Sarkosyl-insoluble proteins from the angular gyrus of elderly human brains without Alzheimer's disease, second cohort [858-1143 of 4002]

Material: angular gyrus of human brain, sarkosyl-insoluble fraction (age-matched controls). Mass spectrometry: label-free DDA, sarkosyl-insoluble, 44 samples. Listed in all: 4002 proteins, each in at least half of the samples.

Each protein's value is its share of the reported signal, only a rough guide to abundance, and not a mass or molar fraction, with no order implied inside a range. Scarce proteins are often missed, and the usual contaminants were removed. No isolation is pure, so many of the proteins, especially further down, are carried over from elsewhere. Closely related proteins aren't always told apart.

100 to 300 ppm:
ACADL (Long-chain specific acyl-CoA dehydrogenase, mitochondrial)	annotated in: mitochondrion
ACADSB (Short/branched chain specific acyl-CoA dehydrogenase, mitochondrial)	annotated in: mitochondrion
ACP1 (Low molecular weight phosphotyrosine protein phosphatase)	annotated in: cytoplasm
ACTB (Actin, cytoplasmic 1)	annotated in: cytoplasm and cytoskeleton
ACTG1 (Actin, cytoplasmic 2)	annotated in: cytoplasm and cytoskeleton
ACTR3B (Actin-related protein 3B)	annotated in: cytoplasm and cytoskeleton
ACY1 (Aminoacylase-1)	annotated in: cytoplasm
AHCYL2 (Adenosylhomocysteinase 3)	annotated in: cytoplasm and microsome
AHNAK2 (Protein AHNAK2)	annotated in: nucleus
AHSA1 (Activator of 90 kDa heat shock protein ATPase homolog 1)	annotated in: cytoplasm and cytosol
ALPL (Alkaline phosphatase, tissue-nonspecific isozyme)	annotated in: cell membrane and extracellular vesicle membrane
ANXA3 (Annexin A3)
AP2S1 (AP-2 complex subunit sigma)	annotated in: cell membrane and membrane
AP3M1 (AP-3 complex subunit mu-1)	annotated in: Golgi and cytoplasmic vesicle membrane
AP3M2 (AP-3 complex subunit mu-2)	annotated in: Golgi and cytoplasmic vesicle membrane
APOD (Apolipoprotein D)	annotated in: secreted
ARF5 (ADP-ribosylation factor 5)	annotated in: Golgi and cytoplasm
ATG4C (Cysteine protease ATG4C)	annotated in: cytoplasm
ATP2A2 (Sarcoplasmic/endoplasmic reticulum calcium ATPase 2)	annotated in: endoplasmic reticulum and sarcoplasmic reticulum membrane
ATP2B1 (Plasma membrane calcium-transporting ATPase 1)	annotated in: cell membrane and basolateral cell membrane
ATP2B4 (Plasma membrane calcium-transporting ATPase 4)	annotated in: cell membrane and cell projection
ATP6V0D1 (V-type proton ATPase subunit d 1)	annotated in: membrane and lysosome
ATRN (Attractin)	annotated in: cell membrane and secreted
BCAT1 (Branched-chain-amino-acid aminotransferase, cytosolic)	annotated in: cytoplasm
BCO2 (Carotenoid-cleaving dioxygenase, mitochondrial)	annotated in: mitochondrion
BPTF (Nucleosome-remodeling factor subunit BPTF)	annotated in: cytoplasm and nucleus
C11orf54 (Ester hydrolase C11orf54)	annotated in: nucleus and cytoplasm
CACNA2D2 (Voltage-dependent calcium channel subunit alpha-2/delta-2)	annotated in: membrane
CALB2 (Calretinin)	annotated in: synapse and cell projection
CAMK2G (Calcium/calmodulin-dependent protein kinase type II subunit gamma)	annotated in: sarcoplasmic reticulum membrane
CANX (Calnexin)	annotated in: endoplasmic reticulum and mitochondrion
CAP2 (Adenylyl cyclase-associated protein 2)	annotated in: cell membrane
CAPG (Macrophage-capping protein)	annotated in: nucleus and cytoplasm
CAPZA1 (F-actin-capping protein subunit alpha-1)	annotated in: cytoplasm and cytoskeleton
CAST (Calpastatin)
CBR3 (Carbonyl reductase [NADPH] 3)	annotated in: cytoplasm
CD109 (CD109 antigen)	annotated in: cell membrane
CD59 (CD59 glycoprotein)	annotated in: cell membrane and secreted
CD82 (CD82 antigen)	annotated in: cell membrane and cytoplasmic vesicle
CDH13 (Cadherin-13)	annotated in: cell membrane and cytoplasm
CFB (Complement factor B)	annotated in: secreted and cell surface
CHI3L1 (Chitinase-3-like protein 1)	annotated in: secreted and extracellular space
CHORDC1 (Cysteine and histidine-rich domain-containing protein 1)
CKAP5 (Cytoskeleton-associated protein 5)	annotated in: cytoplasm and cytoskeleton
CLDN11 (Claudin-11)	annotated in: cell junction and tight junction
CLIC4 (Chloride intracellular channel protein 4)	annotated in: cytoplasm and cytoskeleton
CLINT1 (Clathrin interactor 1)	annotated in: cytoplasm and perinuclear region
CMBL (Carboxymethylenebutenolidase homolog)	annotated in: cytoplasm and cytosol
COPS2 (COP9 signalosome complex subunit 2)	annotated in: cytoplasm and nucleus
COPS4 (COP9 signalosome complex subunit 4)	annotated in: cytoplasm and nucleus
CORO1B (Coronin-1B)	annotated in: cytoplasm and cytoskeleton
CORO2B (Coronin-2B)	annotated in: cytoplasm and cytoskeleton
CPLX1 (Complexin-1)	annotated in: cytoplasm and cytosol
CPLX2 (Complexin-2)	annotated in: cytoplasm and cytosol
CPNE1 (Copine-1)	annotated in: nucleus and cytoplasm
CPNE3 (Copine-3)	annotated in: nucleus and cytoplasm
CTBP1 (C-terminal-binding protein 1)	annotated in: cytoplasm and nucleus
CTNNA2 (Catenin alpha-2)	annotated in: cell membrane and cytoplasm
CTSA (Lysosomal protective protein)	annotated in: lysosome
CTTN (Src substrate cortactin)	annotated in: cytoplasm and cytoskeleton
CUL5 (Cullin-5)	annotated in: nucleus
CYB5R3 (NADH-cytochrome b5 reductase 3)	annotated in: endoplasmic reticulum and mitochondrion
DBNL (Drebrin-like protein)	annotated in: cytoplasm and cytoskeleton
DCDC1 (Doublecortin domain-containing protein 1)	annotated in: midbody and midbody ring
DCLK1 (Serine/threonine-protein kinase DCLK1)
DDX17 (Probable ATP-dependent RNA helicase DDX17)	annotated in: nucleus and nucleolus
DDX39B (Spliceosome RNA helicase DDX39B)	annotated in: nucleus and cytoplasm
DDX6 (Probable ATP-dependent RNA helicase DDX6)	annotated in: cytoplasm and p-body
DENND3 (DENN domain-containing protein 3)	annotated in: cytoplasm
DLG2 (Disks large homolog 2)	annotated in: cell membrane and postsynaptic density
DLG4 (Disks large homolog 4)	annotated in: cell membrane and postsynaptic density
DNAH3 (Dynein axonemal heavy chain 3)	annotated in: cytoplasm and cytoskeleton
DPP3 (Dipeptidyl peptidase 3)	annotated in: cytoplasm and cytosol
DST (Dystonin)	annotated in: cytoplasm and cytoskeleton
EEF1A1 (Elongation factor 1-alpha 1)	annotated in: cytoplasm and nucleus
EEF1D (Elongation factor 1-delta)	annotated in: nucleus
EHD3 (EH domain-containing protein 3)	annotated in: recycling endosome membrane and cell membrane
EIF2S3 (Eukaryotic translation initiation factor 2 subunit 3)	annotated in: cytoplasm and cytosol
EIF3A (Eukaryotic translation initiation factor 3 subunit A)	annotated in: cytoplasm
EIF4A2 (Eukaryotic initiation factor 4A-II)
EIF4B (Eukaryotic translation initiation factor 4B)
EIF5A (Eukaryotic translation initiation factor 5A-1)	annotated in: cytoplasm and nucleus
EMILIN2 (EMILIN-2)	annotated in: secreted and extracellular space
EML2 (Echinoderm microtubule-associated protein-like 2)	annotated in: cytoplasm and cytoskeleton
EPN1 (Epsin-1)	annotated in: cytoplasm and cell membrane
ERP29 (Endoplasmic reticulum resident protein 29)	annotated in: endoplasmic reticulum and melanosome
FABP5 (Fatty acid-binding protein 5)	annotated in: cytoplasm and nucleus
FAHD1 (Oxaloacetate tautomerase FAHD1, mitochondrial)	annotated in: mitochondrion and cytoplasm
FAM76A (Protein FAM76A)
FARSA (Phenylalanine--tRNA ligase alpha subunit)	annotated in: cytoplasm
FBXW8 (F-box/WD repeat-containing protein 8)	annotated in: cytoplasm and perinuclear region
FERMT2 (Fermitin family homolog 2)	annotated in: cytoplasm and cell cortex
FKBP3 (Peptidyl-prolyl cis-trans isomerase FKBP3)	annotated in: nucleus
FLOT1 (Flotillin-1)	annotated in: cell membrane and endosome
FLOT2 (Flotillin-2)	annotated in: cell membrane and membrane
FMNL2 (Formin-like protein 2)	annotated in: cytoplasm
FN3KRP (Ketosamine-3-kinase)
FOLH1 (Glutamate carboxypeptidase 2)	annotated in: cell membrane and cytoplasm
FUBP1 (Far upstream element-binding protein 1)	annotated in: nucleus
FUS (RNA-binding protein FUS)	annotated in: nucleus
GALNS (N-acetylgalactosamine-6-sulfatase)	annotated in: lysosome
GAS7 (Growth arrest-specific protein 7)	annotated in: cytoplasm
GATM (Glycine amidinotransferase, mitochondrial)	annotated in: mitochondrion and cytoplasm
GCLC (Glutamate--cysteine ligase catalytic subunit)
GLDN (Gliomedin)	annotated in: cell membrane and cell projection
GLIPR2 (Golgi-associated plant pathogenesis-related protein 1)	annotated in: Golgi
GMFB (Glia maturation factor beta)
GNAI1 (Guanine nucleotide-binding protein G(i) subunit alpha-1)	annotated in: nucleus and cytoplasm
GPD2 (Glycerol-3-phosphate dehydrogenase, mitochondrial)	annotated in: mitochondrion
GPS1 (COP9 signalosome complex subunit 1)	annotated in: cytoplasm and nucleus
GSK3A (Glycogen synthase kinase-3 alpha)
H1-0 (Histone H1.0)	annotated in: nucleus and chromosome
HADHB (Trifunctional enzyme subunit beta, mitochondrial)	annotated in: mitochondrion and endoplasmic reticulum
HAUS6 (HAUS augmin-like complex subunit 6)	annotated in: cytoplasm and cytoskeleton
HDHD2 (Haloacid dehalogenase-like hydrolase domain-containing protein 2)
HEBP1 (Heme-binding protein 1)	annotated in: cytoplasm
HEPACAM (Hepatic and glial cell adhesion molecule)	annotated in: cytoplasm and cell membrane
HGS (Hepatocyte growth factor-regulated tyrosine kinase substrate)	annotated in: cytoplasm and early endosome membrane
HINT1 (Adenosine 5'-monophosphoramidase HINT1)	annotated in: cytoplasm and nucleus
HINT2 (Adenosine 5'-monophosphoramidase HINT2)	annotated in: mitochondrion
HKDC1 (Hexokinase HKDC1)	annotated in: cytoplasm and mitochondrion
HNRNPA1 (Heterogeneous nuclear ribonucleoprotein A1)	annotated in: nucleus and cytoplasm
HPR (Haptoglobin-related protein)	annotated in: secreted
HUWE1 (E3 ubiquitin-protein ligase HUWE1)	annotated in: cytoplasm and nucleus
IAH1 (Isoamyl acetate-hydrolyzing esterase 1 homolog)
IGHV3-66 (Immunoglobulin heavy variable 3-66)	annotated in: secreted and cell membrane
IGKV1-5 (Immunoglobulin kappa variable 1-5)	annotated in: secreted and cell membrane
IGKV3-20 (Immunoglobulin kappa variable 3-20)	annotated in: secreted and cell membrane
IGKV3D-15 (Immunoglobulin kappa variable 3D-15)	annotated in: secreted and cell membrane
IGLL5 (Immunoglobulin lambda-like polypeptide 5)	annotated in: secreted
ILF2 (Interleukin enhancer-binding factor 2)	annotated in: nucleus and nucleolus
ISOC1 (Isochorismatase domain-containing protein 1)
ITIH1 (Inter-alpha-trypsin inhibitor heavy chain H1)	annotated in: secreted
ITPR1 (Inositol 1,4,5-trisphosphate-gated calcium channel ITPR1)	annotated in: endoplasmic reticulum and cytoplasmic vesicle
JCHAIN (Immunoglobulin J chain)	annotated in: secreted
KCTD12 (BTB/POZ domain-containing protein KCTD12)	annotated in: presynaptic cell membrane and postsynaptic cell membrane
KIAA0513 (Uncharacterized protein KIAA0513)	annotated in: cytoplasm
KIF16B (Kinesin-like protein KIF16B)	annotated in: cytoplasm and cytoskeleton
KIF5C (Kinesin heavy chain isoform 5C)	annotated in: cytoplasm and cytoskeleton
KLC1 (Kinesin light chain 1)	annotated in: cell projection and growth cone
KYAT1 (Kynurenine--oxoglutarate transaminase 1)	annotated in: cytoplasm and cytosol
LANCL2 (LanC-like protein 2)	annotated in: nucleus and cytoplasm
LCMT1 (Leucine carboxyl methyltransferase 1)
LCP1 (Plastin-2)	annotated in: cytoplasm and cytoskeleton
LDHC (L-lactate dehydrogenase C chain)	annotated in: cytoplasm
LTF (Lactotransferrin)	annotated in: secreted and cytoplasmic granule
MAP3K14 (Mitogen-activated protein kinase kinase kinase 14)	annotated in: cytoplasm
MAPRE1 (Microtubule-associated protein RP/EB family member 1)	annotated in: cytoplasm and cytoskeleton
MATR3 (Matrin-3)	annotated in: nucleus
MCAM (Cell surface glycoprotein MUC18)	annotated in: membrane
MPO (Myeloperoxidase)	annotated in: lysosome
MRPL37 (Large ribosomal subunit protein mL37)	annotated in: mitochondrion
MRPL43 (Large ribosomal subunit protein mL43)	annotated in: mitochondrion
MRPS30 (Large ribosomal subunit protein mL65)	annotated in: mitochondrion
MTCL1 (Microtubule cross-linking factor 1)	annotated in: lateral cell membrane and apical cell membrane
MTPN (Myotrophin)	annotated in: cytoplasm and nucleus
MYG1 (MYG1 exonuclease)	annotated in: nucleus and nucleoplasm
MYH11 (Myosin-11)	annotated in: melanosome
MYO3B (Myosin-IIIb)	annotated in: cytoplasm and cytoskeleton
NACA (Nascent polypeptide-associated complex subunit alpha, muscle-specific form)	annotated in: cytoplasm and nucleus
NAE1 (NEDD8-activating enzyme E1 regulatory subunit)	annotated in: cell membrane
NAMPT (Nicotinamide phosphoribosyltransferase)	annotated in: nucleus and cytoplasm
NANS (N-acetylneuraminate-9-phosphate synthase)
NAP1L4 (Nucleosome assembly protein 1-like 4)	annotated in: nucleus and cytoplasm
NAPA (Alpha-soluble NSF attachment protein)	annotated in: cell membrane
NDRG1 (Protein NDRG1)	annotated in: cytoplasm and cytosol
NEBL (Nebulette)	annotated in: cytoplasm
NIF3L1 (NIF3-like protein 1)	annotated in: cytoplasm and nucleus
NIPSNAP1 (Protein NipSnap homolog 1)	annotated in: mitochondrion
NLN (Neurolysin, mitochondrial)	annotated in: mitochondrion and cytoplasm
NME3 (Nucleoside diphosphate kinase 3)	annotated in: mitochondrion and cytoplasm
NMT1 (Glycylpeptide N-tetradecanoyltransferase 1)	annotated in: cytoplasm and cytosol
NRIP1 (Nuclear receptor-interacting protein 1)	annotated in: nucleus
NT5DC3 (5'-nucleotidase domain-containing protein 3)
NUDC (Nuclear migration protein nudC)	annotated in: cytoplasm and cytoskeleton
NUDT3 (Diphosphoinositol polyphosphate phosphohydrolase 1)	annotated in: cytoplasm and nucleus
OAT (Ornithine aminotransferase, mitochondrial)	annotated in: mitochondrion
OGA (Protein O-GlcNAcase)	annotated in: nucleus and cytoplasm
OLFM1 (Noelin)	annotated in: secreted and synapse
OPA1 (Dynamin-like GTPase OPA1, mitochondrial)	annotated in: mitochondrion
OTC (Ornithine transcarbamylase, mitochondrial)	annotated in: mitochondrion
PACSIN2 (Protein kinase C and casein kinase substrate in neurons protein 2)	annotated in: cytoplasm and cytoskeleton
PAFAH1B3 (Platelet-activating factor acetylhydrolase IB subunit alpha1)	annotated in: cytoplasm
PAK2 (Serine/threonine-protein kinase PAK 2)	annotated in: cytoplasm and nucleus
PAK3 (Serine/threonine-protein kinase PAK 3)	annotated in: cytoplasm
PCBD1 (Pterin-4-alpha-carbinolamine dehydratase)	annotated in: cytoplasm and nucleus
PDCD5 (Programmed cell death protein 5)
PDE4D (3',5'-cyclic-AMP phosphodiesterase 4D)	annotated in: apical cell membrane and cytoplasm
PDHX (Pyruvate dehydrogenase protein X component, mitochondrial)	annotated in: mitochondrion
PEA15 (Astrocytic phosphoprotein PEA-15)	annotated in: cytoplasm
PGAM5 (Serine/threonine-protein phosphatase PGAM5, mitochondrial)	annotated in: mitochondrion
PGM2 (Phosphopentomutase)	annotated in: cytoplasm and cytosol
PIAS4 (E3 SUMO-protein ligase PIAS4)	annotated in: nucleus and pml body
PITRM1 (Presequence protease, mitochondrial)	annotated in: mitochondrion
PLBD2 (Putative phospholipase B-like 2)	annotated in: lysosome
PLCG1 (1-phosphatidylinositol 4,5-bisphosphate phosphodiesterase gamma-1)	annotated in: cell projection and lamellipodium
POTEF (POTE ankyrin domain family member F)	annotated in: cytoplasm and cell cortex
PPIF (Peptidyl-prolyl cis-trans isomerase F, mitochondrial)	annotated in: mitochondrion
PPM1A (Protein phosphatase 1A)	annotated in: nucleus and cytoplasm
PPP2R2A (Serine/threonine-protein phosphatase 2A 55 kDa regulatory subunit B alpha isoform)
PPT1 (Palmitoyl-protein thioesterase 1)	annotated in: lysosome and secreted
PRKAR2B (cAMP-dependent protein kinase type II-beta regulatory subunit)	annotated in: cytoplasm and cell membrane
PRKCSH (Glucosidase 2 subunit beta)	annotated in: endoplasmic reticulum
PRPSAP2 (Phosphoribosyl pyrophosphate synthase-associated protein 2)
PSAP (Prosaposin)	annotated in: lysosome and secreted
PSMC2 (26S proteasome regulatory subunit 7)	annotated in: cytoplasm
PSMC5 (26S proteasome regulatory subunit 8)	annotated in: cytoplasm and nucleus
PSMD2 (26S proteasome non-ATPase regulatory subunit 2)
PSME1 (Proteasome activator complex subunit 1)
PTMA (Prothymosin alpha)	annotated in: nucleus
RAB1B (Ras-related protein Rab-1B)	annotated in: cytoplasm and membrane
RAB21 (Ras-related protein Rab-21)	annotated in: endoplasmic reticulum and Golgi
RAB3C (Ras-related protein Rab-3C)	annotated in: cell membrane
RAB5A (Ras-related protein Rab-5A)	annotated in: cell membrane and early endosome membrane
RAB5C (Ras-related protein Rab-5C)	annotated in: cell membrane and early endosome membrane
RAB6A (Ras-related protein Rab-6A)	annotated in: Golgi and cytoplasmic vesicle
RAB6B (Ras-related protein Rab-6B)	annotated in: Golgi and endoplasmic reticulum
RACK1 (Small ribosomal subunit protein RACK1)	annotated in: cell membrane and cytoplasm
RHOG (Rho-related GTP-binding protein RhoG)	annotated in: cell membrane
RNF213 (E3 ubiquitin-protein ligase RNF213)	annotated in: cytoplasm and cytosol
RPH3A (Rabphilin-3A)	annotated in: cytoplasmic vesicle and secretory vesicle
RPL15 (Large ribosomal subunit protein eL15)	annotated in: cytoplasm
RPL18 (Large ribosomal subunit protein eL18)	annotated in: cytoplasm and cytosol
RPL19 (Large ribosomal subunit protein eL19)	annotated in: cytoplasm
RPL23A (Large ribosomal subunit protein uL23)	annotated in: cytoplasm and nucleus
RPL28 (Large ribosomal subunit protein eL28)	annotated in: cytoplasm
RPL29 (Large ribosomal subunit protein eL29)	annotated in: cytoplasm
RPL35 (Large ribosomal subunit protein uL29)	annotated in: cytoplasm
RPL4 (Large ribosomal subunit protein uL4)	annotated in: cytoplasm
RPL6 (Large ribosomal subunit protein eL6)	annotated in: cytoplasm and cytosol
RPL8 (Large ribosomal subunit protein uL2)	annotated in: cytoplasm
RPS3 (Small ribosomal subunit protein uS3)	annotated in: cytoplasm and nucleus
RPS4X (Small ribosomal subunit protein eS4, X isoform)	annotated in: cytoplasm and nucleus
RPS8 (Small ribosomal subunit protein eS8)	annotated in: cytoplasm and membrane
RRBP1 (Ribosome-binding protein 1)	annotated in: endoplasmic reticulum
RTN3 (Reticulon-3)	annotated in: endoplasmic reticulum and Golgi
RTN4RL2 (Reticulon-4 receptor-like 2)	annotated in: cell membrane and membrane raft
S100A8 (Protein S100-A8)	annotated in: secreted and cytoplasm
SBDS (Ribosome maturation protein SBDS)	annotated in: cytoplasm and nucleus
SDHB (Succinate dehydrogenase [ubiquinone] iron-sulfur subunit, mitochondrial)	annotated in: mitochondrion
SEC14L2 (SEC14-like protein 2)	annotated in: cytoplasm and nucleus
SERPINB6 (Serpin B6)	annotated in: cytoplasm
SERPING1 (Plasma protease C1 inhibitor)	annotated in: secreted
SET (Protein SET)	annotated in: cytoplasm and cytosol
SF3B3 (Splicing factor 3B subunit 3)	annotated in: nucleus
SH3BGRL (Adapter SH3BGRL)	annotated in: cytoplasm and cytosol
SHROOM4 (Protein Shroom4)	annotated in: cytoplasm and cytoskeleton
SIGLEC16 (Sialic acid-binding Ig-like lectin 16)	annotated in: membrane
SLC12A5 (Solute carrier family 12 member 5)	annotated in: cell membrane and cell projection
SLC1A2 (Excitatory amino acid transporter 2)	annotated in: cell membrane
SLC28A1 (Sodium/nucleoside cotransporter 1)	annotated in: cell membrane and apical cell membrane
SND1 (Staphylococcal nuclease domain-containing protein 1)	annotated in: cytoplasm and nucleus
SNRPA (U1 small nuclear ribonucleoprotein A)	annotated in: nucleus
SPG11 (Spatacsin)	annotated in: cytoplasm and cytosol
SPMAP2 (Sperm microtubule associated protein 2)	annotated in: nucleus
SRRM2 (Serine/arginine repetitive matrix protein 2)	annotated in: nucleus
SRSF2 (Serine/arginine-rich splicing factor 2)	annotated in: nucleus and nucleoplasm
STAM (Signal transducing adapter molecule 1)	annotated in: cytoplasm and early endosome membrane
STRAP (Serine-threonine kinase receptor-associated protein)	annotated in: cytoplasm and nucleus
SUCLA2 (Succinate--CoA ligase [ADP-forming] subunit beta, mitochondrial)	annotated in: mitochondrion
SYNCRIP (Heterogeneous nuclear ribonucleoprotein Q)	annotated in: cytoplasm and microsome
SYNGR3 (Synaptogyrin-3)	annotated in: cytoplasmic vesicle and secretory vesicle
TAGLN2 (Transgelin-2)
TBCA (Tubulin-specific chaperone A)	annotated in: cytoplasm and cytoskeleton
TBCD (Tubulin-specific chaperone D)	annotated in: cell junction and tight junction
TCOF1 (Treacle protein)	annotated in: nucleus and nucleolus
TGFBI (Transforming growth factor-beta-induced protein ig-h3)	annotated in: secreted and extracellular space
TMED4 (Transmembrane emp24 domain-containing protein 4)	annotated in: endoplasmic reticulum
TMLHE (Trimethyllysine dioxygenase, mitochondrial)	annotated in: mitochondrion
TNNT3 (Troponin T, fast skeletal muscle)
TNXB (Tenascin-X)	annotated in: secreted and extracellular space
TPD52 (Tumor protein D52)
TPR (Nucleoprotein TPR)	annotated in: nucleus and nuclear pore complex
TSN (Translin)	annotated in: cytoplasm and nucleus
TST (Thiosulfate sulfurtransferase)	annotated in: mitochondrion
TTYH2 (Protein tweety homolog 2)	annotated in: cell membrane
TXNDC17 (Thioredoxin domain-containing protein 17)	annotated in: cytoplasm
UBE2K (Ubiquitin-conjugating enzyme E2 K)	annotated in: cytoplasm
UBE2L3 (Ubiquitin-conjugating enzyme E2 L3)	annotated in: nucleus and cytoplasm
UROD (Uroporphyrinogen decarboxylase)	annotated in: cytoplasm and cytosol
VAMP2 (Vesicle-associated membrane protein 2)	annotated in: cytoplasmic vesicle and secretory vesicle
VIRMA (Protein virilizer homolog)	annotated in: nucleus and nucleoplasm
VPS26B (Vacuolar protein sorting-associated protein 26B)	annotated in: cytoplasm and membrane
WASF1 (Actin-binding protein WASF1)	annotated in: cytoplasm and cytoskeleton
WASL (Actin nucleation-promoting factor WASL)	annotated in: cytoplasm and cytoskeleton
XRCC6 (X-ray repair cross-complementing protein 6)	annotated in: nucleus and chromosome